Title: CELE_T23B3.1 Movement protein in Caenorhabditis elegans

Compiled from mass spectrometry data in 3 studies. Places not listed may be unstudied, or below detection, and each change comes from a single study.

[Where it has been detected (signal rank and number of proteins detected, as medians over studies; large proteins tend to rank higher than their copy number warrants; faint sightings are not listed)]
• young adult  rank 3100 of 5400 (1 study)

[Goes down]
• UV-B (60 mJ/cm2, 6 h) vs mock treatment, in whole L1 larvae of Caenorhabditis elegans lin-52(n771) mutants: 2-fold (n=5)

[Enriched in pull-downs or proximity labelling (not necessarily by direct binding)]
• TurboID::PRG-1 pull-down vs TurboID::PIE-1 3'UTR control, in TurboID proximity-labelling pull-downs from adult Caenorhabditis elegans: quantified only in PRG-1 bait (n=3)
• TurboID::NPP-14 pull-down vs TurboID::PIE-1 3'UTR control, in TurboID proximity-labelling pull-downs from adult Caenorhabditis elegans: quantified only in NPP-14 bait (n=3)